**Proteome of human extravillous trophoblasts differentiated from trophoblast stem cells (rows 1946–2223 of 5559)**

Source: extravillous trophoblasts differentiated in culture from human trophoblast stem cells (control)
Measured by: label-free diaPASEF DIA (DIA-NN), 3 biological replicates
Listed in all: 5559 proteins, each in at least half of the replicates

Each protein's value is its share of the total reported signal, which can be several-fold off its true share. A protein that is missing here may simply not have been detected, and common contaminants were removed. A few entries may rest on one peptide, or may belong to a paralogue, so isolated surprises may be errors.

UBFD1 (Ubiquitin domain-containing protein UBFD1): 81 ppm; TPMT (Thiopurine S-methyltransferase): 81 ppm; SYNGR1 (Synaptogyrin-1): 81 ppm; YIPF4 (Protein YIPF4): 81 ppm; CDK9 (Cyclin-dependent kinase 9): 81 ppm; PRPF6 (Pre-mRNA-processing factor 6): 81 ppm; BCAM (Basal cell adhesion molecule): 81 ppm; TIMM9 (Mitochondrial import inner membrane translocase subunit Tim9): 81 ppm; DUSP3 (Dual specificity protein phosphatase 3): 81 ppm; SLC25A15 (Mitochondrial ornithine transporter 1): 81 ppm; ATP6V0A1 (V-type proton ATPase 116 kDa subunit a 1): 81 ppm; SEPTIN8 (Septin-8): 81 ppm; CBX3 (Chromobox protein homolog 3): 81 ppm; TFAP2A/TFAP2B/TFAP2C/… (Transcription factor AP-2-alpha): 80 ppm.
COL18A1 (Collagen alpha-1(XVIII) chain): 80 ppm; LIFR (Leukemia inhibitory factor receptor): 80 ppm; RABGGTB (Geranylgeranyl transferase type-2 subunit beta): 80 ppm; CASP6 (Caspase-6): 80 ppm; MAST4/MAST3/RPS6KA3/… (Microtubule-associated serine/threonine-protein kinase 4): 80 ppm; ECM1 (Extracellular matrix protein 1): 80 ppm; TRAPPC5 (Trafficking protein particle complex subunit 5): 80 ppm; DNPEP (Aspartyl aminopeptidase): 80 ppm; NXN (Nucleoredoxin): 80 ppm; MRPS24 (Small ribosomal subunit protein uS3m): 80 ppm; PPP4R3B/PPP4R3A (Serine/threonine-protein phosphatase 4 regulatory subunit 3B): 80 ppm; EBNA1BP2 (Probable rRNA-processing protein EBP2): 80 ppm; STRN/STRN3/STRN4 (Striatin): 80 ppm; UFM1 (Ubiquitin-fold modifier 1): 80 ppm.
CPD (Carboxypeptidase D): 80 ppm; OSTC (Oligosaccharyltransferase complex subunit OSTC): 80 ppm; YIPF5 (Protein YIPF5): 80 ppm; RBM12 (RNA-binding protein 12): 80 ppm; COPS3 (COP9 signalosome complex subunit 3): 80 ppm; MRPL43 (Large ribosomal subunit protein mL43): 80 ppm; KDELR1/KDELR2 (ER lumen protein-retaining receptor 1): 79 ppm; SERPINE1 (Plasminogen activator inhibitor 1): 79 ppm; MRPL45 (Large ribosomal subunit protein mL45): 79 ppm; GOLGA2 (Golgin subfamily A member 2): 79 ppm; U2AF1/U2AF1L4 (Splicing factor U2AF 35 kDa subunit): 79 ppm; NPTN (Neuroplastin): 79 ppm; HSPA4L (Heat shock 70 kDa protein 4L): 79 ppm; YAP1 (Transcriptional coactivator YAP1): 79 ppm.
SPINT2 (Kunitz-type protease inhibitor 2): 79 ppm; EMC2 (ER membrane protein complex subunit 2): 79 ppm; PAPSS1 (Bifunctional 3'-phosphoadenosine 5'-phosphosulfate synthase 1): 79 ppm; FLII (Protein flightless-1 homolog): 79 ppm; STK26/STK24 (Serine/threonine-protein kinase 26): 79 ppm; EXOC7 (Exocyst complex component 7): 79 ppm; CDKN1C (Cyclin-dependent kinase inhibitor 1C): 79 ppm; RDH11 (Retinol dehydrogenase 11): 79 ppm; TSPO (Translocator protein): 79 ppm; SDC4 (Syndecan-4): 79 ppm; HSPBP1 (Hsp70-binding protein 1): 79 ppm; SLC19A1 (Reduced folate transporter): 79 ppm; MRPS31 (Small ribosomal subunit protein mS31): 79 ppm; COPS6 (COP9 signalosome complex subunit 6): 79 ppm.
STX3 (Syntaxin-3): 79 ppm; TFPI (Tissue factor pathway inhibitor): 79 ppm; BAG6 (Large proline-rich protein BAG6): 79 ppm; HNRNPUL1 (Heterogeneous nuclear ribonucleoprotein U-like protein 1): 79 ppm; ARFIP2 (Arfaptin-2): 78 ppm; SQLE (Squalene monooxygenase): 78 ppm; TAP2/ABCB10/ABCB8 (Antigen peptide transporter 2): 78 ppm; ACACA (Acetyl-CoA carboxylase 1): 78 ppm; PML (Protein PML): 78 ppm; IPO9 (Importin-9): 78 ppm; MRPL39 (Large ribosomal subunit protein mL39): 78 ppm; PPAT (Amidophosphoribosyltransferase): 78 ppm; PHPT1 (14 kDa phosphohistidine phosphatase): 78 ppm; RAD50 (DNA repair protein RAD50): 78 ppm.
MTMR11 (Myotubularin-related protein 11): 78 ppm, detected in 2 of 3; SDHC (Succinate dehydrogenase cytochrome b560 subunit, mitochondrial): 78 ppm; PRKACA/PRKACB (cAMP-dependent protein kinase catalytic subunit alpha): 78 ppm; ACSF2 (Medium-chain acyl-CoA ligase ACSF2, mitochondrial): 78 ppm; FADS2 (Acyl-CoA 6-desaturase): 78 ppm; SLC17A5 (Sialin): 78 ppm; P3H1 (Prolyl 3-hydroxylase 1): 78 ppm; RIGI (Antiviral innate immune response receptor RIG-I): 78 ppm; COX7B (Cytochrome c oxidase subunit 7B, mitochondrial): 78 ppm; MAL2 (Protein MAL2): 78 ppm; SEMA7A (Semaphorin-7A): 77 ppm; ATG7 (Ubiquitin-like modifier-activating enzyme ATG7): 77 ppm; PRAF2 (PRA1 family protein 2): 77 ppm; PAWR (PRKC apoptosis WT1 regulator protein): 77 ppm.
LPP (Lipoma-preferred partner): 77 ppm; TMUB1 (Transmembrane and ubiquitin-like domain-containing protein 1): 77 ppm; CARS2 (Probable cysteine--tRNA ligase, mitochondrial): 77 ppm; SMU1 (WD40 repeat-containing protein SMU1): 77 ppm; NUP50 (Nuclear pore complex protein Nup50): 77 ppm; MRPL17 (Large ribosomal subunit protein bL17m): 77 ppm; PLSCR1 (Phospholipid scramblase 1): 77 ppm; SON (Protein SON): 77 ppm; HIP1R (Huntingtin-interacting protein 1-related protein): 76 ppm; IL1RAP (Interleukin-1 receptor accessory protein): 76 ppm; HAT1 (Histone acetyltransferase type B catalytic subunit): 76 ppm; SCAMP4 (Secretory carrier-associated membrane protein 4): 76 ppm; PRPF31 (U4/U6 small nuclear ribonucleoprotein Prp31): 76 ppm; KDM1A (Lysine-specific histone demethylase 1A): 76 ppm.
ABHD10 (Palmitoyl-protein thioesterase ABHD10, mitochondrial): 76 ppm; TLE1/TLE2/TLE3/… (Transducin-like enhancer protein 1): 76 ppm; HEBP1 (Heme-binding protein 1): 76 ppm; INF2 (Inverted formin-2): 76 ppm; MICALL1 (MICAL-like protein 1): 76 ppm; RNMT (mRNA cap guanine-N(7) methyltransferase): 76 ppm; PCYT2 (Ethanolamine-phosphate cytidylyltransferase): 76 ppm; TOMM34 (Mitochondrial import receptor subunit TOM34): 76 ppm; TRMT10C (tRNA methyltransferase 10 homolog C): 76 ppm; DHTKD1 (2-oxoadipate dehydrogenase complex component E1): 76 ppm; MOV10 (Helicase MOV-10): 76 ppm; PBDC1 (Protein PBDC1): 76 ppm; PLGRKT (Plasminogen receptor (KT)): 76 ppm; FBXO22 (F-box only protein 22): 76 ppm.
LYRM4 (LYR motif-containing protein 4): 76 ppm; NDUFS4 (NADH dehydrogenase [ubiquinone] iron-sulfur protein 4, mitochondrial): 75 ppm; FAM169A (Soluble lamin-associated protein of 75 kDa): 75 ppm; CD276 (CD276 antigen): 75 ppm; UBQLN2/UBQLN1 (Ubiquilin-2): 75 ppm; GOLGB1 (Golgin subfamily B member 1): 75 ppm; LEMD2 (LEM domain-containing protein 2): 75 ppm; TCEA1 (Transcription elongation factor A protein 1): 75 ppm; CCDC47 (PAT complex subunit CCDC47): 75 ppm; AGFG1 (Arf-GAP domain and FG repeat-containing protein 1): 75 ppm; DNAJC7 (DnaJ homolog subfamily C member 7): 75 ppm; TIAL1 (Nucleolysin TIAR): 75 ppm; PPP2R5D (Serine/threonine-protein phosphatase 2A 56 kDa regulatory subunit delta isoform): 75 ppm; CAB39L (Calcium-binding protein 39-like): 75 ppm.
STX12 (Syntaxin-12): 75 ppm; DSC2 (Desmocollin-2): 75 ppm; PC (Pyruvate carboxylase, mitochondrial): 75 ppm; DDX42 (ATP-dependent RNA helicase DDX42): 75 ppm; PPID (Peptidyl-prolyl cis-trans isomerase D): 75 ppm; SELENOH (Selenoprotein H): 74 ppm; MRPS34 (Small ribosomal subunit protein mS34): 74 ppm; PACSIN3 (Protein kinase C and casein kinase substrate in neurons protein 3): 74 ppm; ALDH6A1 (Methylmalonate-semialdehyde/malonate-semialdehyde dehydrogenase [acylating], mitochondrial): 74 ppm; CRAT (Carnitine O-acetyltransferase): 74 ppm; ARFGAP2 (ADP-ribosylation factor GTPase-activating protein 2): 74 ppm; PRKAG1/PRKAG2 (5'-AMP-activated protein kinase subunit gamma-1): 74 ppm; USP10 (Ubiquitin carboxyl-terminal hydrolase 10): 74 ppm; SDF4 (45 kDa calcium-binding protein): 74 ppm.
RIC8A (Chaperone Ric-8A): 74 ppm; NDUFS8 (NADH dehydrogenase [ubiquinone] iron-sulfur protein 8, mitochondrial): 74 ppm; SRPK1 (SRSF protein kinase 1): 74 ppm; STAU1 (Double-stranded RNA-binding protein Staufen homolog 1): 74 ppm; PIP5K1C/PIP5K1A/PIPSL (Phosphatidylinositol 4-phosphate 5-kinase type-1 gamma): 74 ppm; VKORC1 (Vitamin K epoxide reductase complex subunit 1): 74 ppm; TMEM87A (Transmembrane protein 87A): 74 ppm; MRPL53 (Large ribosomal subunit protein mL53): 74 ppm; CRELD2 (Protein disulfide isomerase CRELD2): 73 ppm; METAP1 (Methionine aminopeptidase 1): 73 ppm; NCBP1 (Nuclear cap-binding protein subunit 1): 73 ppm; EMC7 (Endoplasmic reticulum membrane protein complex subunit 7): 73 ppm; CASTOR1 (Cytosolic arginine sensor for mTORC1 subunit 1): 73 ppm; PTP4A2/PTP4A1 (Protein tyrosine phosphatase type IVA 2): 73 ppm.
USP15 (Ubiquitin carboxyl-terminal hydrolase 15): 73 ppm; RPRD1B (Regulation of nuclear pre-mRNA domain-containing protein 1B): 73 ppm; SLK (STE20-like serine/threonine-protein kinase): 73 ppm; CUL4A/CUL4B (Cullin-4A): 73 ppm; AKAP8L (A-kinase anchor protein 8-like): 73 ppm; TVP23B/TVP23C (Golgi apparatus membrane protein TVP23 homolog B): 73 ppm; HTRA2 (Serine protease HTRA2, mitochondrial): 73 ppm; KIF1C/KIF1B/KIF1A (Kinesin-like protein KIF1C): 73 ppm; HIBADH (3-hydroxyisobutyrate dehydrogenase, mitochondrial): 73 ppm; AP3M2/AP3M1 (AP-3 complex subunit mu-2): 73 ppm; GBE1 (1,4-alpha-glucan-branching enzyme): 73 ppm; CHD4 (Chromodomain-helicase-DNA-binding protein 4): 73 ppm; RHOB (Rho-related GTP-binding protein RhoB): 72 ppm; ADPRS (ADP-ribosylhydrolase ARH3): 72 ppm.
MFSD10 (Major facilitator superfamily domain-containing protein 10): 72 ppm; BARGIN/SH3BP1 (Bargin): 72 ppm; STOM (Stomatin): 72 ppm; SCRIB (Protein scribble homolog): 72 ppm; PBXIP1 (Pre-B-cell leukemia transcription factor-interacting protein 1): 72 ppm; ARIH1 (E3 ubiquitin-protein ligase ARIH1): 72 ppm; BABAM2 (BRISC and BRCA1-A complex member 2): 72 ppm; PPP6C (Serine/threonine-protein phosphatase 6 catalytic subunit): 72 ppm; NCK1 (SH2/SH3 adapter protein NCK1): 72 ppm; LMCD1 (LIM and cysteine-rich domains protein 1): 72 ppm; SQSTM1 (Sequestosome-1): 72 ppm; EIF2B5 (Translation initiation factor eIF2B subunit epsilon): 72 ppm; RBPMS (RNA-binding protein with multiple splicing): 72 ppm; PKP3 (Plakophilin-3): 72 ppm.
SYNE2 (Nesprin-2): 72 ppm; RRAS2 (Ras-related protein R-Ras2): 72 ppm; MRPL44 (Large ribosomal subunit protein mL44): 71 ppm; TMBIM1 (Protein lifeguard 3): 71 ppm; EIF2AK2 (Interferon-induced, double-stranded RNA-activated protein kinase): 71 ppm; G3BP2 (Ras GTPase-activating protein-binding protein 2): 71 ppm; ACAA2 (3-ketoacyl-CoA thiolase, mitochondrial): 71 ppm; ARHGEF1 (Rho guanine nucleotide exchange factor 1): 71 ppm; SF3B5 (Splicing factor 3B subunit 5): 71 ppm; SEC23IP (SEC23-interacting protein): 71 ppm; ALDH1B1 (Aldehyde dehydrogenase X, mitochondrial): 71 ppm; PLOD2 (Procollagen-lysine,2-oxoglutarate 5-dioxygenase 2): 71 ppm; TMEM63A (Mechanosensitive cation channel TMEM63A): 71 ppm; ABCF3 (ATP-binding cassette sub-family F member 3): 70 ppm.
BIN1/AMPH/BIN2 (Myc box-dependent-interacting protein 1): 70 ppm; UQCRH (Cytochrome b-c1 complex subunit 6, mitochondrial): 70 ppm; POFUT2 (GDP-fucose protein O-fucosyltransferase 2): 70 ppm; PUM1 (Pumilio homolog 1): 70 ppm; TLE3 (Transducin-like enhancer protein 3): 70 ppm; PTCD3 (Small ribosomal subunit protein mS39): 70 ppm; INPPL1 (Phosphatidylinositol 3,4,5-trisphosphate 5-phosphatase 2): 70 ppm; ATP6V0C (V-type proton ATPase 16 kDa proteolipid subunit c): 70 ppm; KLC1/KLC2 (Kinesin light chain 1): 70 ppm; GTF2I (General transcription factor II-I): 70 ppm; USP9Y/USP9X (Ubiquitin carboxyl-terminal hydrolase 9Y): 70 ppm; ASF1B/ASF1A (Histone chaperone ASF1B): 70 ppm; WDR12 (Ribosome biogenesis protein WDR12): 70 ppm; IGF2BP2 (Insulin-like growth factor 2 mRNA-binding protein 2): 70 ppm.
CNOT1 (CCR4-NOT transcription complex subunit 1): 70 ppm; DFFA (DNA fragmentation factor subunit alpha): 70 ppm; NDUFA6 (NADH dehydrogenase [ubiquinone] 1 alpha subcomplex subunit 6): 69 ppm; EXOC8 (Exocyst complex component 8): 69 ppm; GAK (Cyclin-G-associated kinase): 69 ppm; IRGQ (Immunity-related GTPase family Q protein): 69 ppm; ZRANB2 (Zinc finger Ran-binding domain-containing protein 2): 69 ppm; YIPF3 (Protein YIPF3): 69 ppm; EMD (Emerin): 69 ppm; CUL4B (Cullin-4B): 69 ppm; PXN (Paxillin): 69 ppm; OGA (Protein O-GlcNAcase): 69 ppm; TSPAN9 (Tetraspanin-9): 69 ppm; QNG1 (Queuosine 5'-phosphate N-glycosylase/hydrolase): 69 ppm.
USP8 (Ubiquitin carboxyl-terminal hydrolase 8): 69 ppm; SMARCC2/SMARCC1 (SWI/SNF complex subunit SMARCC2): 69 ppm; HDGFL2 (Hepatoma-derived growth factor-related protein 2): 69 ppm; CBL/CBLB (E3 ubiquitin-protein ligase CBL): 69 ppm; MYBBP1A (Myb-binding protein 1A): 69 ppm; HAGH (Hydroxyacylglutathione hydrolase, mitochondrial): 69 ppm; TM9SF1 (Transmembrane 9 superfamily member 1): 69 ppm; PITPNA (Phosphatidylinositol transfer protein alpha isoform): 69 ppm; SLC27A4 (Long-chain fatty acid transport protein 4): 69 ppm; PNRC1 (Proline-rich nuclear receptor coactivator 1): 69 ppm, detected in 2 of 3; EPB41/EPB41L3 (Protein 4.1): 69 ppm; DRG2 (Developmentally-regulated GTP-binding protein 2): 69 ppm; ITM2B (Integral membrane protein 2B): 68 ppm; MAGED2/MAGED1 (Melanoma-associated antigen D2): 68 ppm.
HEXIM1/HEXIM2 (Protein HEXIM1): 68 ppm; PPP5C (Serine/threonine-protein phosphatase 5): 68 ppm; SART3 (Spliceosome associated factor 3, U4/U6 recycling protein): 68 ppm; ARPP19 (cAMP-regulated phosphoprotein 19): 68 ppm; PPM1A (Protein phosphatase 1A): 68 ppm; LYPD3 (Ly6/PLAUR domain-containing protein 3): 68 ppm; IMPA1 (Inositol monophosphatase 1): 68 ppm; TRNT1 (CCA tRNA nucleotidyltransferase 1, mitochondrial): 68 ppm; NUP214 (Nuclear pore complex protein Nup214): 68 ppm; WDR82 (WD repeat-containing protein 82): 68 ppm; DNAJC9 (DnaJ homolog subfamily C member 9): 68 ppm; UXS1 (UDP-glucuronic acid decarboxylase 1): 68 ppm; STX5 (Syntaxin-5): 68 ppm; HSPB8 (Heat shock protein beta-8): 68 ppm.
TOR1B (Torsin-1B): 68 ppm; ALG5 (Dolichyl-phosphate beta-glucosyltransferase): 68 ppm; CD99 (CD99 antigen): 68 ppm; CTSC (Dipeptidyl peptidase 1): 68 ppm; TYMP (Thymidine phosphorylase): 68 ppm; TOMM5 (Mitochondrial import receptor subunit TOM5 homolog): 67 ppm, detected in 2 of 3; RBBP9 (Serine hydrolase RBBP9): 67 ppm; MRPL24 (Large ribosomal subunit protein uL24m): 67 ppm; NBPF1/NBPF9/NBPF12/… (NBPF family member NBPF1): 67 ppm; SEH1L (Nucleoporin SEH1): 67 ppm; MRPS5 (Small ribosomal subunit protein uS5m): 67 ppm; LSM4 (U6 snRNA-associated Sm-like protein LSm4): 67 ppm; TACC2 (Transforming acidic coiled-coil-containing protein 2): 67 ppm; LSM12 (Protein LSM12): 67 ppm.
SACM1L (Phosphatidylinositol-3-phosphatase SAC1): 67 ppm; ARPC1A (Actin-related protein 2/3 complex subunit 1A): 67 ppm; SGPP1 (Sphingosine-1-phosphate phosphatase 1): 67 ppm; PCYT1A (Choline-phosphate cytidylyltransferase A): 67 ppm; NDRG3 (Protein NDRG3): 67 ppm; B4GALT1 (Beta-1,4-galactosyltransferase 1): 67 ppm; ERGIC1 (Endoplasmic reticulum-Golgi intermediate compartment protein 1): 67 ppm; RPIA (Ribose-5-phosphate isomerase): 67 ppm; SMN1 (Survival motor neuron protein): 67 ppm; NUP153 (Nuclear pore complex protein Nup153): 67 ppm; ITIH5 (Inter-alpha-trypsin inhibitor heavy chain H5): 67 ppm; SLC22A11 (Solute carrier family 22 member 11): 67 ppm.